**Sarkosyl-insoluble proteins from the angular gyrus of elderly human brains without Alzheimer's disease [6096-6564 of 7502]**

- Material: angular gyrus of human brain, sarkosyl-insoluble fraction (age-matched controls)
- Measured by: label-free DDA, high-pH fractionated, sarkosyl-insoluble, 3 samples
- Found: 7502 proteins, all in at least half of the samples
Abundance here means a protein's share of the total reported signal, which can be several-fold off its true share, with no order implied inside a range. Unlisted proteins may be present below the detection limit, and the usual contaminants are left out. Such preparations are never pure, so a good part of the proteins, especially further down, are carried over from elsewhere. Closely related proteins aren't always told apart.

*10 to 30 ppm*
symbol	description
ADPGK	ADP-dependent glucokinase
ADRA1B	Alpha-1B adrenergic receptor
AGO2	Protein argonaute-2
AKAP17A	A-kinase anchor protein 17A
AKAP8	A-kinase anchor protein 8
ALDH3B1	Aldehyde dehydrogenase family 3 member B1
AMDHD2	N-acetylglucosamine-6-phosphate deacetylase
AMN1	Protein AMN1 homolog
ANGEL1	Protein angel homolog 1
ANKRD17	Ankyrin repeat domain-containing protein 17
ANKRD39	Ankyrin repeat domain-containing protein 39
AP4S1	AP-4 complex subunit sigma-1
APOH	Beta-2-glycoprotein 1
ARL14EP	ARL14 effector protein
ATG101	Autophagy-related protein 101
BECN1	Beclin-1
BMI1	Polycomb complex protein BMI-1
BORCS6	BLOC-1-related complex subunit 6
BPNT2	Golgi-resident adenosine 3',5'-bisphosphate 3'-phosphatase
BRD4	Bromodomain-containing protein 4
C4A	Complement C4-A
C7orf25	UPF0415 protein C7orf25
CALB2	Calretinin
CALHM5	Calcium homeostasis modulator protein 5
CBLN2	Cerebellin-2
CBLN4	Cerebellin-4
CCNYL1	Cyclin-Y-like protein 1
CDKN2AIP	CDKN2A-interacting protein
CFB	Complement factor B
CLDN11	Claudin-11
CLDND1	Claudin domain-containing protein 1
CLEC2L	C-type lectin domain family 2 member L
CLGN	Calmegin
CNST	Consortin
COBLL1	Cordon-bleu protein-like 1
CRELD2	Protein disulfide isomerase CRELD2
CSNK1G2-AS1	Uncharacterized protein CSNK1G2-AS1
CSPG5	Chondroitin sulfate proteoglycan 5
CXADR	Coxsackievirus and adenovirus receptor
DCUN1D1	DCN1-like protein 1
DDX39B	Spliceosome RNA helicase DDX39B
DENND6B	Protein DENND6B
DENR	Density-regulated protein
DGAT1	Diacylglycerol O-acyltransferase 1
DNAJB14	DnaJ homolog subfamily B member 14
DTX3L	E3 ubiquitin-protein ligase DTX3L
EFHD1	EF-hand domain-containing protein D1
ELAC2	Zinc phosphodiesterase ELAC protein 2
FA2H	Fatty acid 2-hydroxylase
FAIM	Fas apoptotic inhibitory molecule 1
FAM107A	Actin-associated protein FAM107A
GABARAP	Gamma-aminobutyric acid receptor-associated protein
GABRA5	Gamma-aminobutyric acid receptor subunit alpha-5
GGA1	ADP-ribosylation factor-binding protein GGA1
GNG5	Guanine nucleotide-binding protein G(I)/G(S)/G(O) subunit gamma-5
GYG2	Glycogenin-2
HDHD5	Haloacid dehalogenase-like hydrolase domain-containing 5
HIGD2A	HIG1 domain family member 2A, mitochondrial
HMGCS2	Hydroxymethylglutaryl-CoA synthase, mitochondrial
HOOK1	Protein Hook homolog 1
HPS4	BLOC-3 complex member HPS4
IGFBP7	Insulin-like growth factor-binding protein 7
IGHV3-20	Immunoglobulin heavy variable 3-20
IPO11	Importin-11
IRAK3	Interleukin-1 receptor-associated kinase 3
IRF9	Interferon regulatory factor 9
LIMS1	LIM and senescent cell antigen-like-containing domain protein 1
LMAN2L	VIP36-like protein
LRPAP1	Alpha-2-macroglobulin receptor-associated protein
LXN	Latexin
M6PR	Cation-dependent mannose-6-phosphate receptor
MAFG	Transcription factor MafG
MAPKAPK5	MAP kinase-activated protein kinase 5
MBD2	Methyl-CpG-binding domain protein 2
MBOAT2	Membrane-bound glycerophospholipid O-acyltransferase 2
MMTAG2	Multiple myeloma tumor-associated protein 2
MRPS10	Small ribosomal subunit protein uS10m
MRPS21	Small ribosomal subunit protein bS21m
MS4A10	Membrane-spanning 4-domains subfamily A member 10
MSH3	DNA mismatch repair protein Msh3
MTCL1	Microtubule cross-linking factor 1
MTREX	Exosome RNA helicase MTR4
MYO1A	Unconventional myosin-Ia
NACC2	Nucleus accumbens-associated protein 2
NENF	Neudesin
NETO1	Neuropilin and tolloid-like protein 1
NHLRC3	NHL repeat-containing protein 3
NOP10	H/ACA ribonucleoprotein complex subunit 3
NSG2	Neuronal vesicle trafficking-associated protein 2
NT5C2	Cytosolic purine 5'-nucleotidase
OARD1	ADP-ribose glycohydrolase OARD1
ODF2	Outer dense fiber protein 2
OXA1L	Mitochondrial inner membrane protein OXA1L
PALM3	Paralemmin-3
PARVB	Beta-parvin
PCP4	Calmodulin regulator protein PCP4
PDLIM3	PDZ and LIM domain protein 3
PEX2	Peroxisome biogenesis factor 2
PFKFB4	6-phosphofructo-2-kinase/fructose-2,6-bisphosphatase 4
PGAM4	Probable phosphoglycerate mutase 4
PGM5	Phosphoglucomutase-like protein 5
PHACTR2	Phosphatase and actin regulator 2
PHKG2	Phosphorylase b kinase gamma catalytic chain, liver/testis isoform
PIGN	GPI ethanolamine phosphate transferase 1
PKLR	Pyruvate kinase PKLR
PNMA3	Paraneoplastic antigen Ma3
POU3F3	POU domain, class 3, transcription factor 3
PPIE	Peptidyl-prolyl cis-trans isomerase E
PPP1R3G	Protein phosphatase 1 regulatory subunit 3G
PTPRC	Receptor-type tyrosine-protein phosphatase C
PTPRO	Receptor-type tyrosine-protein phosphatase O
RAPGEF5	Rap guanine nucleotide exchange factor 5
RAPGEFL1	Rap guanine nucleotide exchange factor-like 1
RBM19	Probable RNA-binding protein 19
RBM3	RNA-binding protein 3
RCHY1	RING finger and CHY zinc finger domain-containing protein 1
RGS17	Regulator of G-protein signaling 17
RNASEH2C	Ribonuclease H2 subunit C
RNF112	RING finger protein 112
RNF157	E3 ubiquitin ligase RNF157
RPF2	Ribosome production factor 2 homolog
RPS27	Small ribosomal subunit protein eS27
SCRN3	Secernin-3
SETSIP	Protein SETSIP
SKI	Ski oncogene
SLC12A4	Solute carrier family 12 member 4
SLC25A51	Mitochondrial nicotinamide adenine dinucleotide transporter SLC25A51
SLC2A5	Solute carrier family 2, facilitated glucose transporter member 5
SNED1	Sushi, nidogen and EGF-like domain-containing protein 1
SNIP1	Smad nuclear-interacting protein 1
SP140L	Nuclear body protein SP140-like protein
SREK1	Splicing regulatory glutamine/lysine-rich protein 1
SRSF4	Serine/arginine-rich splicing factor 4
STARD13	StAR-related lipid transfer protein 13
TBL1XR1	F-box-like/WD repeat-containing protein TBL1XR1
THEMIS2	Protein THEMIS2
TMEM132E	Transmembrane protein 132E
TMEM278	Transmembrane protein 278
TPM2	Tropomyosin beta chain
TRAPPC2L	Trafficking protein particle complex subunit 2-like protein
TRRAP	Transformation/transcription domain-associated protein
TTC38	Tetratricopeptide repeat protein 38
TXNDC12	Thioredoxin domain-containing protein 12
UCK1	Uridine-cytidine kinase 1
UCKL1	Uridine-cytidine kinase-like 1
UQCC2	Ubiquinol-cytochrome c reductase complex assembly factor 2
URB2	Unhealthy ribosome biogenesis protein 2 homolog
USP2	Ubiquitin carboxyl-terminal hydrolase 2
USP20	Ubiquitin carboxyl-terminal hydrolase 20
USP39	Ubiquitin carboxyl-terminal hydrolase 39
UTP20	Small subunit processome component 20 homolog
WDR12	Ribosome biogenesis protein WDR12
WSB2	WD repeat and SOCS box-containing protein 2
YIPF5	Protein YIPF5
ZC3H12B	Probable ribonuclease ZC3H12B
ZDHHC17	Palmitoyltransferase ZDHHC17
ZFAND1	AN1-type zinc finger protein 1
ZNF536	Zinc finger protein 536

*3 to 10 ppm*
symbol	name
ACOT4	Peroxisomal succinyl-coenzyme A thioesterase
ACTL6A	Actin-like protein 6A
ACTR8	Actin-related protein 8
ACVR2A	Activin receptor type-2A
ADA	Adenosine deaminase
ADAP2	Arf-GAP with dual PH domain-containing protein 2
ADCY10	Adenylate cyclase type 10
ADPRHL1	Inactive ADP-ribosyltransferase ARH2
AGBL4	Cytosolic carboxypeptidase 6
AHSG	Alpha-2-HS-glycoprotein
ALDH1A2	Retinal dehydrogenase 2
ALDOB	Fructose-bisphosphate aldolase B
ANKH	Mineralization regulator ANKH
ANKK1	Ankyrin repeat and protein kinase domain-containing protein 1
ANKRD50	Ankyrin repeat domain-containing protein 50
ANOS1	Anosmin-1
AP5Z1	AP-5 complex subunit zeta-1
APTX	Aprataxin
ARG2	Arginase-2, mitochondrial
ARGLU1	Arginine and glutamate-rich protein 1
ARID1B	AT-rich interactive domain-containing protein 1B
ARMC8	Armadillo repeat-containing protein 8
ARMCX4	Armadillo repeat-containing X-linked protein 4
ATOX1	Copper transport protein ATOX1
AURKAIP1	Small ribosomal subunit protein mS38
AZI2	5-azacytidine-induced protein 2
BBS4	BBSome complex member BBS4
BBS5	BBSome complex member BBS5
BIRC3	Baculoviral IAP repeat-containing protein 3
BLOC1S2	Biogenesis of lysosome-related organelles complex 1 subunit 2
BRD1	Bromodomain-containing protein 1
BZW2	eIF5-mimic protein 1
C15orf61	Uncharacterized protein C15orf61
C17orf58	UPF0450 protein C17orf58
C1orf50	Uncharacterized protein C1orf50
C2CD4D	C2 calcium-dependent domain-containing protein 4D
C5	Complement C5
CAMLG	Guided entry of tail-anchored proteins factor CAMLG
CAVIN2	Caveolae-associated protein 2
CCDC51	Mitochondrial potassium channel
CDADC1	Cytidine and dCMP deaminase domain-containing protein 1
CDH8	Cadherin-8
CDK9	Cyclin-dependent kinase 9
CENPE	Centromere-associated protein E
CEP135	Centrosomal protein of 135 kDa
CEP162	Centrosomal protein of 162 kDa
CFAP36	Cilia- and flagella-associated protein 36
CFAP410	Cilia- and flagella-associated protein 410
CHEK1	Serine/threonine-protein kinase Chk1
CHMP1A	Charged multivesicular body protein 1a
CHST1	Carbohydrate sulfotransferase 1
CHST7	Carbohydrate sulfotransferase 7
CLSTN2	Calsyntenin-2
CMC1	COX assembly mitochondrial protein homolog
CMYA5	Cardiomyopathy-associated protein 5
CNK3/IPCEF1	CNK3/IPCEF1 fusion protein
COIL	Coilin
COL10A1	Collagen alpha-1(X) chain
COL2A1	Collagen alpha-1(II) chain
COL4A1	Collagen alpha-1(IV) chain
COQ7	NADPH-dependent 3-demethoxyubiquinone 3-hydroxylase, mitochondrial
COX20	Cytochrome c oxidase assembly protein COX20, mitochondrial
CRPPA	D-ribitol-5-phosphate cytidylyltransferase
CRTC3	CREB-regulated transcription coactivator 3
CTCF	Transcriptional repressor CTCF
CTSS	Cathepsin S
CXCL14	C-X-C motif chemokine 14
DDX3Y	ATP-dependent RNA helicase DDX3Y
DDX54	ATP-dependent RNA helicase DDX54
DNAH6	Dynein axonemal heavy chain 6
DNAH7	Dynein axonemal heavy chain 7
DOK4	Docking protein 4
DPP4	Dipeptidyl peptidase 4
DTWD2	tRNA-uridine aminocarboxypropyltransferase 2
DUS2	tRNA-dihydrouridine(20) synthase [NAD(P)+]-like
DYNC2I2	Cytoplasmic dynein 2 intermediate chain 2
DYTN	Dystrotelin
EEIG1	Early estrogen-induced gene 1 protein
EFNB2	Ephrin-B2
ELFN1	Protein ELFN1
ELOVL7	Very long chain fatty acid elongase 7
ENTPD6	Ectonucleoside triphosphate diphosphohydrolase 6
EPHA10	Ephrin type-A receptor 10
F10	Coagulation factor X
F11R	Junctional adhesion molecule A
FAM118B	Protein FAM118B
FAM185A	Protein FAM185A
FAM210A	Protein FAM210A
FASTKD3	FAST kinase domain-containing protein 3, mitochondrial
FBLIM1	Filamin-binding LIM protein 1
FBXL4	F-box/LRR-repeat protein 4
FBXO22	F-box only protein 22
FHIT	Bis(5'-adenosyl)-triphosphatase
FRMD3	FERM domain-containing protein 3
FUNDC1	FUN14 domain-containing protein 1
GAR1	H/ACA ribonucleoprotein complex subunit 1
GLRX	Glutaredoxin-1
GNG10	Guanine nucleotide-binding protein G(I)/G(S)/G(O) subunit gamma-10
GNPTG	N-acetylglucosamine-1-phosphotransferase subunit gamma
GOLGB1	Golgin subfamily B member 1
GOSR2	Golgi SNAP receptor complex member 2
GPRASP1	G-protein coupled receptor-associated sorting protein 1
GPRIN3	G protein-regulated inducer of neurite outgrowth 3
GPX3	Glutathione peroxidase 3
H6PD	GDH/6PGL endoplasmic bifunctional protein
HDAC8	Histone deacetylase 8
HDAC9	Histone deacetylase 9
HDGF	Hepatoma-derived growth factor
HIKESHI	Protein Hikeshi
HLA-H	Putative HLA class I histocompatibility antigen, alpha chain H
HNMT	Histamine N-methyltransferase
HS3ST6	Heparan sulfate glucosamine 3-O-sulfotransferase 6
HS6ST1	Heparan-sulfate 6-O-sulfotransferase 1
HTR2A	5-hydroxytryptamine receptor 2A
IFI44	Interferon-induced protein 44
IGFBP3	Insulin-like growth factor-binding protein 3
IGKV1-27	Immunoglobulin kappa variable 1-27
IL9	Interleukin-9
IQCB1	IQ calmodulin-binding motif-containing protein 1
JAKMIP3	Janus kinase and microtubule-interacting protein 3
JOSD1	Josephin-1
KCNH3	Voltage-gated inwardly rectifying potassium channel KCNH3
KCNJ11	ATP-sensitive inward rectifier potassium channel 11
KCNJ3	G protein-activated inward rectifier potassium channel 1
KHDRBS2	KH domain-containing, RNA-binding, signal transduction-associated protein 2
KIAA1614	Uncharacterized protein KIAA1614
KIRREL3	Kin of IRRE-like protein 3
KLHL3	Kelch-like protein 3
KLHL36	Kelch-like protein 36
KTI12	Protein KTI12 homolog
LGALS7	Galectin-7
LMF1	Lipase maturation factor 1
LPCAT2	Lysophosphatidylcholine acyltransferase 2
LPIN2	Phosphatidate phosphatase LPIN2
LRRC4C	Leucine-rich repeat-containing protein 4C
LTBP4	Latent-transforming growth factor beta-binding protein 4
LTC4S	Leukotriene C4 synthase
LZTS2	Leucine zipper putative tumor suppressor 2
MAP4K5	Mitogen-activated protein kinase kinase kinase kinase 5
MATN2	Matrilin-2
MCM7	DNA replication licensing factor MCM7
MDGA1	MAM domain-containing glycosylphosphatidylinositol anchor protein 1
MED25	Mediator of RNA polymerase II transcription subunit 25
MESD	LRP chaperone MESD
MKI67	Proliferation marker protein Ki-67
MORN4	MORN repeat-containing protein 4
MPC1	Mitochondrial pyruvate carrier 1
MRM2	rRNA methyltransferase 2, mitochondrial
MRPL35	Large ribosomal subunit protein bL35m
MRPL48	Large ribosomal subunit protein mL48
MRPL49	Large ribosomal subunit protein mL49
MRPS28	Small ribosomal subunit protein bS1m
MRPS31	Small ribosomal subunit protein mS31
MT-CO1	Cytochrome c oxidase subunit 1
MTFMT	Methionyl-tRNA formyltransferase, mitochondrial
MTUS2	Microtubule-associated tumor suppressor candidate 2
NADSYN1	Glutamine-dependent NAD(+) synthetase
NAGA	Alpha-N-acetylgalactosaminidase
NCBP2	Nuclear cap-binding protein subunit 2
NDUFAF1	Complex I intermediate-associated protein 30, mitochondrial
NFATC2	Nuclear factor of activated T-cells, cytoplasmic 2
NFKB1	Nuclear factor NF-kappa-B p105 subunit
NOG	Noggin
NOMO2	BOS complex subunit NOMO2
NPAS3	Neuronal PAS domain-containing protein 3
NPRL3	GATOR1 complex protein NPRL3
NPY	Pro-neuropeptide Y
NR2F1	COUP transcription factor 1
NR3C1	Glucocorticoid receptor
NRDC	Nardilysin
NUB1	NEDD8 ultimate buster 1
NUP37	Nucleoporin Nup37
NUP42	Nucleoporin NUP42
ORC2	Origin recognition complex subunit 2
P2RY12	P2Y purinoceptor 12
PAAF1	Proteasomal ATPase-associated factor 1
PARP9	Protein mono-ADP-ribosyltransferase PARP9
PCDHB16	Protocadherin beta-16
PCDHGA3	Protocadherin gamma-A3
PDE10A	cAMP and cAMP-inhibited cGMP 3',5'-cyclic phosphodiesterase 10A
PDK4	[Pyruvate dehydrogenase (acetyl-transferring)] kinase isozyme 4, mitochondrial
PDLIM2	PDZ and LIM domain protein 2
PDS5A	Sister chromatid cohesion protein PDS5 homolog A
PEG10	Retrotransposon-derived protein PEG10
PEX10	Peroxisome biogenesis factor 10
PHLDA1	Pleckstrin homology-like domain family A member 1
PHYKPL	5-phosphohydroxy-L-lysine phospho-lyase
PIGQ	Phosphatidylinositol N-acetylglucosaminyltransferase subunit Q
PIK3CG	Phosphatidylinositol 4,5-bisphosphate 3-kinase catalytic subunit gamma isoform
PIR	Pirin
PLEKHF1	Pleckstrin homology domain-containing family F member 1
PLPP1	Phospholipid phosphatase 1
POLG	DNA polymerase subunit gamma-1
POLQ	DNA polymerase theta
POLR2J	DNA-directed RNA polymerase II subunit RPB11-a
POMK	Protein O-mannose kinase
PPL	Periplakin
PPP1R16A	Protein phosphatase 1 regulatory subunit 16A
PPP2R5A	Serine/threonine-protein phosphatase 2A 56 kDa regulatory subunit alpha isoform
PQBP1	Polyglutamine-binding protein 1
PRB1	Basic salivary proline-rich protein 1
PRCC	Proline-rich protein PRCC
PRPSAP1	Phosphoribosyl pyrophosphate synthase-associated protein 1
PTDSS1	Phosphatidylserine synthase 1
PTP4A1	Protein tyrosine phosphatase type IVA 1
PTPN14	Tyrosine-protein phosphatase non-receptor type 14
PTRH2	Peptidyl-tRNA hydrolase 2, mitochondrial
PWWP3A	PWWP domain-containing DNA repair factor 3A
PXMP2	Peroxisomal membrane protein 2
PYCR2	Pyrroline-5-carboxylate reductase 2
PYGO2	Pygopus homolog 2
RAB36	Ras-related protein Rab-36
RAB3D	Ras-related protein Rab-3D
RBM24	RNA-binding protein 24
RCC1L	RCC1-like G exchanging factor-like protein
REL	Proto-oncogene c-Rel
RELL2	RELT-like protein 2
RENBP	N-acylglucosamine 2-epimerase
RHOF	Rho-related GTP-binding protein RhoF
RHOQ	Rho-related GTP-binding protein RhoQ
RIT1	GTP-binding protein Rit1
RLIG1	RNA ligase 1
RNF126	E3 ubiquitin-protein ligase RNF126
RPAP1	RNA polymerase II-associated protein 1
RRP1	Ribosomal RNA processing protein 1 homolog A
RSRC2	Arginine/serine-rich coiled-coil protein 2
RTF2	Replication termination factor 2
SARM1	NAD(+) hydrolase SARM1
SCAMP2	Secretory carrier-associated membrane protein 2
SCG3	Secretogranin-3
SCUBE3	Signal peptide, CUB and EGF-like domain-containing protein 3
SCYL2	SCY1-like protein 2
SEC11A	Signal peptidase complex catalytic subunit SEC11A
SEMA4B	Semaphorin-4B
SEMA6D	Semaphorin-6D
SERGEF	Secretion-regulating guanine nucleotide exchange factor
SF3B4	Splicing factor 3B subunit 4
SH2D3A	SH2 domain-containing protein 3A
SHD	SH2 domain-containing adapter protein D
SLAIN1	SLAIN motif-containing protein 1
SLC13A5	Na(+)/citrate cotransporter
SLC27A2	Long-chain fatty acid transport protein 2
SLC35E1	Solute carrier family 35 member E1
SLC39A11	Zinc transporter ZIP11
SLC6A12	Sodium- and chloride-dependent betaine transporter
SLC7A5	Large neutral amino acids transporter small subunit 1
SLITRK5	SLIT and NTRK-like protein 5
SMARCA1	SWI/SNF-related matrix-associated actin-dependent regulator of chromatin subfamily A member 1
SMARCB1	SWI/SNF-related matrix-associated actin-dependent regulator of chromatin subfamily B member 1
SNX8	Sorting nexin-8
SPCS3	Signal peptidase complex subunit 3
SPIRE2	Protein spire homolog 2
SPRY2	Protein sprouty homolog 2
SRRM4	Serine/arginine repetitive matrix protein 4
STK4	Serine/threonine-protein kinase 4
SUMO2	Small ubiquitin-related modifier 2
SUSD5	Sushi domain-containing protein 5
SYDE1	Rho GTPase-activating protein SYDE1
SYMPK	Symplekin
SYNE2	Nesprin-2
SYTL5	Synaptotagmin-like protein 5
SYVN1	E3 ubiquitin-protein ligase synoviolin
TAS1R3	Taste receptor type 1 member 3
TATDN3	Deoxyribonuclease TATDN3
TBC1D20	TBC1 domain family member 20
TBC1D22A	TBC1 domain family member 22A
TBC1D25	TBC1 domain family member 25
THUMPD1	THUMP domain-containing protein 1
THYN1	Thymocyte nuclear protein 1
TIMP1	Metalloproteinase inhibitor 1
TLE1	Transducin-like enhancer protein 1
TMC6	Transmembrane channel-like protein 6
TMEM165	Putative divalent cation/proton antiporter TMEM165
TMEM167A	Protein kish-A
TNFAIP2	Tumor necrosis factor alpha-induced protein 2
TNFRSF11B	Tumor necrosis factor receptor superfamily member 11B
TNFSF13	Tumor necrosis factor ligand superfamily member 13
TNRC6C	Trinucleotide repeat-containing gene 6C protein
TRAM1	Translocating chain-associated membrane protein 1
TRIM26	Tripartite motif-containing protein 26
TRIM37	E3 ubiquitin-protein ligase TRIM37
TRMT1L	tRNA (guanine(27)-N(2))-dimethyltransferase
TTPAL	Alpha-tocopherol transfer protein-like
TXN2	Thioredoxin, mitochondrial
UACA	Uveal autoantigen with coiled-coil domains and ankyrin repeats
UBE2H	Ubiquitin-conjugating enzyme E2 H
UBOX5	RING finger protein 37
UNC45A	Protein unc-45 homolog A
UNC80	Protein unc-80 homolog
UPF3A	Regulator of nonsense transcripts 3A
USP40	Ubiquitin carboxyl-terminal hydrolase 40
VCPKMT	Protein N-lysine methyltransferase METTL21D
VEZT	Vezatin
VPS9D1	VPS9 domain-containing protein 1
VWA3A	von Willebrand factor A domain-containing protein 3A
WDR33	pre-mRNA 3' end processing protein WDR33
WDR46	WD repeat-containing protein 46
WDR87	WD repeat-containing protein 87
WDSUB1	WD repeat, SAM and U-box domain-containing protein 1
WHAMM	WASP homolog-associated protein with actin, membranes and microtubules
WNT4	Protein Wnt-4
XKR7	XK-related protein 7
XPA	DNA repair protein complementing XP-A cells
YEATS4	YEATS domain-containing protein 4
ZBTB33	Transcriptional regulator Kaiso
ZFP91	E3 ubiquitin-protein ligase ZFP91
ZNF106	Zinc finger protein 106
ZNF143	Zinc finger protein 143
ZNF655	Zinc finger protein 655
ZNRF2	E3 ubiquitin-protein ligase ZNRF2
ZPR1	Zinc finger protein ZPR1